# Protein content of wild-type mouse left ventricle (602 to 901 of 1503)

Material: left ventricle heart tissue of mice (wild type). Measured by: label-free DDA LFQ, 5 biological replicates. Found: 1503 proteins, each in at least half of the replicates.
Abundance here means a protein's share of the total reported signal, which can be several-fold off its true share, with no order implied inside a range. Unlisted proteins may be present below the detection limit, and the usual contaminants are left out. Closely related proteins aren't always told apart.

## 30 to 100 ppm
• Abcb8, Mitochondrial potassium channel ATP-binding subunit
• Abhd11, sn-1-specific diacylglycerol lipase ABHD11
• Abracl, Costars family protein ABRACL
• Acaa1a, 3-ketoacyl-CoA thiolase A, peroxisomal
• Aco1, Cytoplasmic aconitate hydratase
• Acot9/Acot10, Acyl-coenzyme A thioesterase 9, mitochondrial
• Acp6, Lysophosphatidic acid phosphatase type 6
• Actr3, Actin-related protein 3
• Adsl, Adenylosuccinate lyase
• Aimp1, Aminoacyl tRNA synthase complex-interacting multifunctional protein 1
• Ak4, Adenylate kinase 4, mitochondrial
• Aldh1b1, Aldehyde dehydrogenase X, mitochondrial
• Aldh1l2, Mitochondrial 10-formyltetrahydrofolate dehydrogenase
• Anxa11, Annexin A11
• Anxa3, Annexin A3
• Anxa7, Annexin A7
• Ap1b1, AP-1 complex subunit beta-1
• Aqp1, Aquaporin-1
• Arl8b, ADP-ribosylation factor-like protein 8B
• Asrgl1, Isoaspartyl peptidase/L-asparaginase
• Atad3a, ATPase family AAA domain-containing protein 3A
• Atic, Bifunctional purine biosynthesis protein ATIC
• Atox1, Copper transport protein ATOX1
• Atp1a2/Atp1a3, Sodium/potassium-transporting ATPase subunit alpha-2
• Bcam, Basal cell adhesion molecule
• Calu, Calumenin
• Cap1, Adenylyl cyclase-associated protein 1
• Cap2, Adenylyl cyclase-associated protein 2
• Cast, Calpastatin
• Cav2, Caveolin-2
• Cav3, Caveolin-3
• Ccdc90b, Coiled-coil domain-containing protein 90B, mitochondrial
• Cct4, T-complex protein 1 subunit delta
• Cct7, T-complex protein 1 subunit eta
• Cdc42, Cell division control protein 42 homolog
• Ckap4, Cytoskeleton-associated protein 4
• Clip1, CAP-Gly domain-containing linker protein 1
• Cluh, Clustered mitochondria protein homolog
• Cmbl, Carboxymethylenebutenolidase homolog
• Col6a6, Collagen alpha-6(VI) chain
• Comt, Catechol O-methyltransferase
• Coq7, NADPH-dependent 3-demethoxyubiquinone 3-hydroxylase, mitochondrial
• Cox20, Cytochrome c oxidase assembly protein COX20, mitochondrial
• Cox7a2l, Cytochrome c oxidase subunit 7A2-like, mitochondrial
• Cse1l, Exportin-2
• Ctsb, Cathepsin B
• D2hgdh, D-2-hydroxyglutarate dehydrogenase, mitochondrial
• Dag1, Dystroglycan 1
• Dars1, Aspartate--tRNA ligase, cytoplasmic
• Dcn, Decorin
• Dctn2, Dynactin subunit 2
• Ddx1, ATP-dependent RNA helicase DDX1
• Ddx39b/Ddx39a, Spliceosome RNA helicase Ddx39b
• Ddx3x/D1Pas1/Ddx3y, ATP-dependent RNA helicase DDX3X
• Dglucy, D-glutamate cyclase, mitochondrial
• Dtna, Dystrobrevin alpha
• Dync1li1, Cytoplasmic dynein 1 light intermediate chain 1
• Dynll2, Dynein light chain 2, cytoplasmic
• Echdc2, Enoyl-CoA hydratase domain-containing protein 2, mitochondrial
• Eef1b, Elongation factor 1-beta
• Eif4a2, Eukaryotic initiation factor 4A-II
• Elob, Elongin-B
• Endog, Endonuclease G, mitochondrial
• Esd, S-formylglutathione hydrolase
• Ethe1, Persulfide dioxygenase ETHE1, mitochondrial
• Fahd2a, Oxaloacetate tautomerase Fahd2a, mitochondrial
• Fech, Ferrochelatase, mitochondrial
• Fkbp4, Peptidyl-prolyl cis-trans isomerase FKBP4
• Fth1, Ferritin heavy chain
• Fundc2, FUN14 domain-containing protein 2
• Fxn, Frataxin, mitochondrial
• Fxr1, RNA-binding protein FXR1
• G3bp1, Ras GTPase-activating protein-binding protein 1
• Gart, Trifunctional purine biosynthetic protein adenosine-3
• Gbe1, 1,4-alpha-glucan-branching enzyme
• Gcdh, Glutaryl-CoA dehydrogenase, mitochondrial
• Gdi1, Rab GDP dissociation inhibitor alpha
• Glrx3, Glutaredoxin-3
• Gpd1, Glycerol-3-phosphate dehydrogenase [NAD(+)], cytoplasmic
• Gpd1l, Glycerol-3-phosphate dehydrogenase 1-like protein
• Gpx4, Phospholipid hydroperoxide glutathione peroxidase GPX4
• Grn, Progranulin
• Gsr, Glutathione reductase, mitochondrial
• Gsta4, Glutathione S-transferase A4
• Gstz1, Maleylacetoacetate isomerase
• Gys1, Glycogen [starch] synthase, muscle
• Hmgcl, Hydroxymethylglutaryl-CoA lyase, mitochondrial
• Hnrnpa1, Heterogeneous nuclear ribonucleoprotein A1
• Hnrnpd, Heterogeneous nuclear ribonucleoprotein D0
• Hsd17b4, Peroxisomal multifunctional enzyme type 2
• Hspb8, Heat shock protein beta-8
• Ighm, Immunoglobulin heavy constant mu
• Itga7, Integrin alpha-7
• Itpa, Inosine triphosphate pyrophosphatase
• Jph2, Junctophilin-2
• Klhl41, Kelch-like protein 41
• Lmod2, Leiomodin-2
• Lnpep, Leucyl-cystinyl aminopeptidase
• Lta4h, Leukotriene A-4 hydrolase
• Mapre2, Microtubule-associated protein RP/EB family member 2
• Marcks, Myristoylated alanine-rich C-kinase substrate
• Mavs, Mitochondrial antiviral-signaling protein
• Mdp1, Magnesium-dependent phosphatase 1
• Me1, NADP-dependent malic enzyme
• Mecr, Enoyl-[acyl-carrier-protein] reductase, mitochondrial
• Mgll, Monoglyceride lipase
• Micos10, MICOS complex subunit Mic10
• Mlip, Muscular LMNA-interacting protein
• Mrpl12, Large ribosomal subunit protein bL12m
• Mrrf, Ribosome-recycling factor, mitochondrial
• Msrb2, Methionine-R-sulfoxide reductase B2, mitochondrial
• Mtfp1, Mitochondrial fission process protein 1
• Mtnd1, NADH-ubiquinone oxidoreductase chain 1
• Myh11, Myosin-11
• Myl9, Myosin regulatory light polypeptide 9
• Mylk3, Myosin light chain kinase 3
• Myot, Myotilin
• Nap1l4, Nucleosome assembly protein 1-like 4
• Naxd, ATP-dependent (S)-NAD(P)H-hydrate dehydratase
• Naxe, NAD(P)H-hydrate epimerase
• Nherf2, Na(+)/H(+) exchange regulatory cofactor NHE-RF2
• Nqo1, NAD(P)H dehydrogenase [quinone] 1
• Nsfl1c, NSFL1 cofactor p47
• Ociad1, OCIA domain-containing protein 1
• Osbp, Oxysterol-binding protein 1
• Otub1, Ubiquitin thioesterase OTUB1
• Oxnad1, Oxidoreductase NAD-binding domain-containing protein 1
• Pacsin3, Protein kinase C and casein kinase II substrate protein 3
• Pafah1b1, Platelet-activating factor acetylhydrolase IB subunit beta
• Paics, Bifunctional phosphoribosylaminoimidazole carboxylase/phosphoribosylaminoimidazole succinocarboxamide synthetase
• Palld, Palladin
• Pc, Pyruvate carboxylase, mitochondrial
• Pcbp2, Poly(rC)-binding protein 2
• Pdcd6ip, Programmed cell death 6-interacting protein
• Pdia6, Protein disulfide-isomerase A6
• Pitrm1, Presequence protease, mitochondrial
• Plpbp, Pyridoxal phosphate homeostasis protein
• Ppa1, Inorganic pyrophosphatase
• Prkaca, cAMP-dependent protein kinase catalytic subunit alpha
• Prkar2a, cAMP-dependent protein kinase type II-alpha regulatory subunit
• Prxl2b, Prostamide/prostaglandin F synthase
• Psma1, Proteasome subunit alpha type-1
• Psma4, Proteasome subunit alpha type-4
• Psma5, Proteasome subunit alpha type-5
• Psma6, Proteasome subunit alpha type-6
• Psma7, Proteasome subunit alpha type-7
• Psmb1, Proteasome subunit beta type-1
• Psmb4, Proteasome subunit beta type-4
• Psmb6, Proteasome subunit beta type-6
• Psmc1, 26S proteasome regulatory subunit 4
• Psmc2, 26S proteasome regulatory subunit 7
• Psmc3, 26S proteasome regulatory subunit 6A
• Psmc4, 26S proteasome regulatory subunit 6B
• Psmc5, 26S proteasome regulatory subunit 8
• Psmc6, 26S proteasome regulatory subunit 10B
• Psmd1, 26S proteasome non-ATPase regulatory subunit 1
• Psmd11, 26S proteasome non-ATPase regulatory subunit 11
• Psmd13, 26S proteasome non-ATPase regulatory subunit 13
• Psmd3, 26S proteasome non-ATPase regulatory subunit 3
• Ptges3, Prostaglandin E synthase 3
• Ptgr3, Prostaglandin reductase-3
• Ptpn11, Tyrosine-protein phosphatase non-receptor type 11
• Rab10, Ras-related protein Rab-10
• Rab11b/Rab11a, Ras-related protein Rab-11B
• Rab12, Ras-related protein Rab-12
• Rab14, Ras-related protein Rab-14
• Rab2a, Ras-related protein Rab-2A
• Rab6a/Rab6b, Ras-related protein Rab-6A
• Rab7a, Ras-related protein Rab-7a
• Rac1/Rac3/Rac2, Ras-related C3 botulinum toxin substrate 1
• Rap1b, Ras-related protein Rap-1b
• Rdx, Radixin
• Rhoa, Transforming protein RhoA
• Rmdn1, Regulator of microtubule dynamics protein 1
• Rpl10a, Large ribosomal subunit protein uL1
• Rpl12, Large ribosomal subunit protein uL11
• Rpl13, Large ribosomal subunit protein eL13
• Rpl22, Large ribosomal subunit protein eL22
• Rpl23a, Large ribosomal subunit protein uL23
• Rpl4, Large ribosomal subunit protein uL4
• Rpl5, Large ribosomal subunit protein uL18
• Rpl7, Large ribosomal subunit protein uL30
• Rpn1, Dolichyl-diphosphooligosaccharide--protein glycosyltransferase subunit 1
• Rps15a, Small ribosomal subunit protein uS8
• Rps18, Small ribosomal subunit protein uS13
• Rps19, Small ribosomal subunit protein eS19
• Rps2, Small ribosomal subunit protein uS5
• Rps20, Small ribosomal subunit protein uS10
• Rps25, Small ribosomal subunit protein eS25
• Rps6, Small ribosomal subunit protein eS6
• Rps9, Small ribosomal subunit protein uS4
• Rsu1, Ras suppressor protein 1
• Rtcb, RNA-splicing ligase RtcB homolog
• Rtn2, Reticulon-2
• Sar1b, Small COPII coat GTPase SAR1B
• Sdhd, Succinate dehydrogenase [ubiquinone] cytochrome b small subunit, mitochondrial
• Septin7, Septin-7
• Serpinb6, Serpin B6
• Serpinc1, Antithrombin-III
• Set, Protein SET
• Sgca, Alpha-sarcoglycan
• Sgcb, Beta-sarcoglycan
• Sgcd, Delta-sarcoglycan
• Sgcg, Gamma-sarcoglycan
• Sirt5, NAD-dependent protein deacylase sirtuin-5, mitochondrial
• Slc4a1, Band 3 anion transport protein
• Slirp, SRA stem-loop-interacting RNA-binding protein, mitochondrial
• Smarca5, SWI/SNF-related matrix-associated actin-dependent regulator of chromatin subfamily A member 5
• Sqor, Sulfide:quinone oxidoreductase, mitochondrial
• St13, Hsc70-interacting protein
• Suox, Sulfite oxidase, mitochondrial
• Taco1, Translational activator of cytochrome c oxidase 1
• Taldo1, Transaldolase
• Tango2, Transport and Golgi organization 2 homolog
• Tardbp, TAR DNA-binding protein 43
• Tcap, Telethonin
• Tfam, Transcription factor A, mitochondrial
• Tfrc, Transferrin receptor protein 1
• Thop1, Thimet oligopeptidase
• Timm50, Mitochondrial import inner membrane translocase subunit TIM50
• Timm8a1, Mitochondrial import inner membrane translocase subunit Tim8 A
• Timm9, Mitochondrial import inner membrane translocase subunit Tim9
• Tjp1, Tight junction protein 1
• Tkt, Transketolase
• Tmem65, Transmembrane protein 65
• Tomm22, Mitochondrial import receptor subunit TOM22 homolog
• Tomm40, Mitochondrial import receptor subunit TOM40 homolog
• Tpm2, Tropomyosin beta chain
• Tpm4, Tropomyosin alpha-4 chain
• Tuba8, Tubulin alpha-8 chain
• Txn2, Thioredoxin, mitochondrial
• Txnl1, Thioredoxin-like protein 1
• Ube2v1/Ube2v2, Ubiquitin-conjugating enzyme E2 variant 1
• Unc45b, Protein unc-45 homolog B

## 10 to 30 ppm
• Abcb10, ATP-binding cassette sub-family B member 10, mitochondrial
• Akr1a1, Aldo-keto reductase family 1 member A1
• Apip, Methylthioribulose-1-phosphate dehydratase
• Cbr4, 3-oxoacyl-[acyl-carrier-protein] reductase
• Cfh, Complement factor H
• Cndp2, Cytosolic non-specific dipeptidase
• Col1a2, Collagen alpha-2(I) chain
• Dctn1, Dynactin subunit 1
• Ddx5, Probable ATP-dependent RNA helicase DDX5
• Dhrs11, Dehydrogenase/reductase SDR family member 11
• Dnaja4, DnaJ homolog subfamily A member 4
• Dnajc11, DnaJ homolog subfamily C member 11
• Dpysl3, Dihydropyrimidinase-related protein 3
• Dync1i2, Cytoplasmic dynein 1 intermediate chain 2
• Eif2s1, Eukaryotic translation initiation factor 2 subunit 1
• Eif4h, Eukaryotic translation initiation factor 4H
• Eloc, Elongin-C
• F2, Prothrombin
• Fdx1, Adrenodoxin, mitochondrial
• Flot2, Flotillin-2
• Glrx, Glutaredoxin-1
• Gnb1, Guanine nucleotide-binding protein G(I)/G(S)/G(T) subunit beta-1
• Gpx1, Glutathione peroxidase 1
• Grb2, Growth factor receptor-bound protein 2
• Hnrnpab, Heterogeneous nuclear ribonucleoprotein A/B
• Hnrnpf, Heterogeneous nuclear ribonucleoprotein F
• Hspb2, Heat shock protein beta-2
• Isoc2a, Isochorismatase domain-containing protein 2A
• Kars1, Lysine--tRNA ligase
• Kyat3, Kynurenine--oxoglutarate transaminase 3
• L2hgdh, L-2-hydroxyglutarate dehydrogenase, mitochondrial
• Lama5, Laminin subunit alpha-5
• Mapt, Microtubule-associated protein tau
• Mcee, Methylmalonyl-CoA epimerase, mitochondrial
• Mfn1, Mitofusin-1
• Mtres1, Mitochondrial transcription rescue factor 1
• Nfu1, NFU1 iron-sulfur cluster scaffold homolog, mitochondrial
• Nol3, Nucleolar protein 3
• Npm1, Nucleophosmin
• Nqo2, Ribosyldihydronicotinamide dehydrogenase [quinone]
• Pabpc1, Polyadenylate-binding protein 1
• Pdk1, [Pyruvate dehydrogenase (acetyl-transferring)] kinase isozyme 1, mitochondrial
• Pgd, 6-phosphogluconate dehydrogenase, decarboxylating
• Pgp, Glycerol-3-phosphate phosphatase
• Ppp1ca, Serine/threonine-protein phosphatase PP1-alpha catalytic subunit
• Ppp1r7, Protein phosphatase 1 regulatory subunit 7
• Ppp2r5a, Serine/threonine-protein phosphatase 2A 56 kDa regulatory subunit alpha isoform
• Rpl11, Large ribosomal subunit protein uL5
• Rpl6, Large ribosomal subunit protein eL6
• Rpl8, Large ribosomal subunit protein uL2
• Rps13, Small ribosomal subunit protein uS15
• Rps16, Small ribosomal subunit protein uS9
• Rps5, Small ribosomal subunit protein uS7
• Rras, Ras-related protein R-Ras
• Rtn3, Reticulon-3
• Rtn4, Reticulon-4
• Shmt2, Serine hydroxymethyltransferase, mitochondrial
• Slc27a1, Long-chain fatty acid transport protein 1
• Snta1, Alpha-1-syntrophin
• Sri, Sorcin
• Tmpo, Lamina-associated polypeptide 2, isoforms beta/delta/epsilon/gamma
• Tom1, Target of Myb1 membrane trafficking protein
• Ube2m, NEDD8-conjugating enzyme Ubc12
• Ubxn1, UBX domain-containing protein 1
• Usp14, Ubiquitin carboxyl-terminal hydrolase 14
• Ywhaq, 14-3-3 protein theta